Title: Proteins co-purifying with GFP-tagged Epe1 from fission yeast (Schizosaccharomyces pombe) cells

Epe1 is a JmjC-domain protein in fission yeast that limits the spread of H3K9-methylated heterochromatin, and under stress it is cut into a shorter cytoplasmic form. Epe1 carrying a GFP tag at its own locus was pulled down with an anti-GFP antibody from cell extracts in which chromatin had been released by micrococcal nuclease digestion. The same pull-down from an untagged strain serves as the background control.

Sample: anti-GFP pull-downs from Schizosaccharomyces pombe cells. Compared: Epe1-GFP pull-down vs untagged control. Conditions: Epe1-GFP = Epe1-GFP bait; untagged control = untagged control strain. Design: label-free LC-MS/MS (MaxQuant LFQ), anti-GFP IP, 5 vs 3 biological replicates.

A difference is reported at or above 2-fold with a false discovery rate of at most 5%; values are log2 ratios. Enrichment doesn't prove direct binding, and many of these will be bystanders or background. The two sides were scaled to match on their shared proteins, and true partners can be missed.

Of 871 proteins tested, 113 were enriched.

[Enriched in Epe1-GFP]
gene	protein_name	log2_ratio	replicates_agreeing
ssa1	Probable heat shock protein ssa1	+6.1	5/5
lsd90	Protein lsd90	+5.2	5/5
gcn1	eIF-2-alpha kinase activator gcn1	+4.4	5/5
slt1	Protein slt1	+4.0	5/5
vgl1	Vigilin 1	+3.4	5/5
swi6	Chromatin-associated protein swi6	+3.2	5/5
gpd3	Glyceraldehyde-3-phosphate dehydrogenase 2	+3.0	5/5
SPAC9.07c	Uncharacterized GTP-binding protein C9.07c	+2.6	5/5
SPBC29A3.09c	Uncharacterized ABC transporter ATP-binding protein C29A3.09c	+2.4	5/5
hsp16	Heat shock protein 16	+2.4	5/5
mdn1	Midasin	+2.4	5/5
sec21	Probable coatomer subunit gamma	+2.3	5/5
hht1	Histone H3.1/H3.2	+2.3	5/5
hsp78	Heat shock protein 78, mitochondrial	+2.3	5/5
rpn9	Probable 26S proteasome regulatory subunit rpn9	+2.2	5/5
SPBC16E9.10c	Uncharacterized AAA domain-containing protein C16E9.10c	+2.1	5/5
htb1	Histone H2B-alpha	+2.1	5/5
rpn6	Probable 26S proteasome regulatory subunit rpn6	+2.1	5/5
utp20	U3 small nucleolar RNA-associated protein 20	+2.0	5/5
kap123	Probable importin subunit beta-4	+2.0	5/5
hhf1	Histone H4	+2.0	5/5
gdh1	NADP-specific glutamate dehydrogenase	+1.9	5/5
sap1	Switch-activating protein 1	+1.9	5/5
rpn3	Probable 26S proteasome regulatory subunit rpn3	+1.8	5/5
hxk1	Hexokinase-1	+1.8	5/5
uso1	Intracellular protein transport protein uso1	+1.8	5/5
ptr1	E3 ubiquitin-protein ligase ptr1	+1.8	5/5
SPAC890.06	Probable nucleoporin C890.06	+1.7	5/5
ade3	Phosphoribosylformylglycinamidine synthase	+1.7	5/5
rpb2	DNA-directed RNA polymerase II subunit RPB2	+1.6	5/5
SPBC12C2.11	Probable glutamine--fructose-6-phosphate aminotransferase [isomerizing]	+1.6	5/5
mtd1	Methylenetetrahydrofolate dehydrogenase [NAD(+)]	+1.6	5/5
sec31	Protein transport protein sec31	+1.5	5/5
pub1	E3 ubiquitin-protein ligase pub1	+1.5	5/5
aro1	Pentafunctional AROM polypeptide	+1.5	5/5
pfk1	ATP-dependent 6-phosphofructokinase	+1.5	5/5
rpn1302	Proteasomal ubiquitin receptor ADRM1 homolog rpn1302	+1.5	5/5
frs1	Phenylalanine--tRNA ligase beta subunit	+1.5	5/5
ape1	Aminopeptidase 1	+1.4	5/5
nxt3	Putative G3BP-like protein	+1.4	5/5
brr2	Pre-mRNA-splicing factor brr2	+1.4	5/5
idh1	Isocitrate dehydrogenase [NAD] subunit 1, mitochondrial	+1.4	5/5
vps1	Vacuolar protein sorting-associated protein 1	+1.4	5/5
fft2	ATP-dependent helicase fft2	+1.4	5/5
hta1/hta2	Histone H2A-alpha	+1.4	5/5
vas2	Valine--tRNA ligase	+1.3	5/5
SPBPJ4664.04	Putative coatomer subunit alpha	+1.3	5/5
dfr1	Dihydrofolate reductase	+1.3	5/5
tef3	Elongation factor 3	+1.3	5/5
rpb1	DNA-directed RNA polymerase II subunit rpb1	+1.3	5/5
lys9	Saccharopine dehydrogenase [NADP(+), L-glutamate-forming]	+1.3	5/5
idh2	Isocitrate dehydrogenase [NAD] subunit 2, mitochondrial	+1.3	5/5
SPAC26H5.09c	Uncharacterized oxidoreductase C26H5.09c	+1.3	5/5
mrs1	Probable arginine--tRNA ligase, cytoplasmic	+1.3	5/5
trp3	Probable anthranilate synthase component 1	+1.3	5/5
SPBC11C11.06c	Uncharacterized protein C11C11.06c	+1.2	5/5
cal1	Calnexin homolog	+1.2	5/5
uch2	Ubiquitin carboxyl-terminal hydrolase 2	+1.2	5/5
rpn7	26S proteasome regulatory subunit rpn7	+1.2	5/5
SPCC191.02c	Probable acetyl-coenzyme A synthetase	+1.2	5/5
dri1	RNA-binding protein involved in heterochromatin assembly dri1	+1.2	5/5
elf1	mRNA export factor elf1	+1.2	5/5
gpd1	Glycerol-3-phosphate dehydrogenase [NAD(+)] 1	+1.2	5/5
tbp1	26S proteasome regulatory subunit 6A	+1.2	5/5
rpn2	26S proteasome regulatory subunit rpn2	+1.2	5/5
atp2	ATP synthase subunit beta, mitochondrial	+1.2	5/5
SPAC3A11.10c	Uncharacterized dipeptidase C3A11.10c	+1.1	5/5
rpn502		+1.1	5/5
paa1	Protein phosphatase PP2A regulatory subunit A	+1.1	5/5
pyr1	Pyruvate carboxylase	+1.1	5/5
erg9	Squalene synthase	+1.1	5/5
spp42	Pre-mRNA-splicing factor spp42	+1.1	5/5
cut6	Acetyl-CoA carboxylase	+1.1	5/5
mpg1	Mannose-1-phosphate guanyltransferase	+1.1	5/5
nat1	N-terminal acetyltransferase A complex subunit nat1	+1.1	5/5
tys1	Tyrosine--tRNA ligase, cytoplasmic	+1.1	5/5
lcf2	Long-chain-fatty-acid--CoA ligase 2	+1.1	5/5
SPAC167.05	Uncharacterized protein C167.05	+1.1	5/5
SPCC584.01c	Probable sulfite reductase [NADPH] flavoprotein component	+1.1	5/5
lys1	L-2-aminoadipate reductase	+1.1	5/5
rpn1	26S proteasome regulatory subunit rpn1	+1.1	5/5
SPBC1703.07	Probable ATP-citrate synthase subunit 1	+1.0	5/5
tps1	Alpha,alpha-trehalose-phosphate synthase [UDP-forming]	+1.0	5/5
SPAC17H9.14c	Protein disulfide-isomerase C17H9.14c	+1.0	5/5
cct7	Probable T-complex protein 1 subunit eta	+1.0	5/5
rpn12	26S proteasome regulatory subunit rpn12	+1.0	5/5
ths1	Threonine--tRNA ligase, cytoplasmic	+1.0	5/5

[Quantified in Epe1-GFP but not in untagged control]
gene	protein_name	replicates_detected
jhd1	Putative JmjC domain-containing histone demethylation protein 1	5/5
swd3	Set1 complex component swd3	5/5
SPAC631.02	Bromodomain-containing protein C631.02	5/5
tra2	NuA4 acetyltransferase complex subunit Tra2	5/5
vid21	Chromatin modification-related protein vid21	5/5
SPBC543.02c	DnaJ homolog subfamily C member 7 homolog	5/5
mrd1	Multiple RNA-binding domain-containing protein 1	5/5
SPBC1773.06c	Zinc-type alcohol dehydrogenase-like protein C1773.06c	5/5
csn2	COP9 signalosome complex subunit 2	5/5
SPAC30C2.08	CUB1 family protein C30C2.08	5/5
swc4	SWR1-complex protein 4	5/5
lrs1	Putative leucine--tRNA ligase, cytoplasmic	5/5
SPAC12B10.01c	Probable ubiquitin fusion degradation protein C12B10.01c	5/5
trr1	Thioredoxin reductase	5/5
sal3	Importin subunit beta-3	5/5
plo1	Serine/threonine-protein kinase plo1	5/5
sec18	Vesicular-fusion protein sec18	5/5
sec71	ADP-ribosylation factor guanine nucleotide-exchange factor sec71	5/5
rad21	Cohesin subunit rad21	5/5
ptr3	Ubiquitin-activating enzyme E1 1	5/5
mcm7	DNA replication licensing factor mcm7	5/5
vps1302	Intermembrane lipid transfer protein vps1302	5/5
mcs4	Response regulator mcs4	5/5
SPBC1347.09	Uncharacterized methyltransferase C1347.09	5/5
ntp1	Cytosolic neutral trehalase	5/5
rpn1301	Proteasomal ubiquitin receptor ADRM1 homolog rpn1301	5/5

The HP1 homologue Swi6, which is known to recruit Epe1 to heterochromatin, is strongly enriched, as are histones H3, H4 and H2B. Subunits of chromatin-modifying complexes such as NuA4 (Tra2, Vid21), SWR1 (Swc4) and Set1 (Swd3) were detected only with the tagged bait. Several 26S proteasome regulatory subunits (Rpn3, Rpn6, Rpn7, Rpn9) also co-purify; abundant chaperones such as Ssa1 often bind nonspecifically in pull-downs.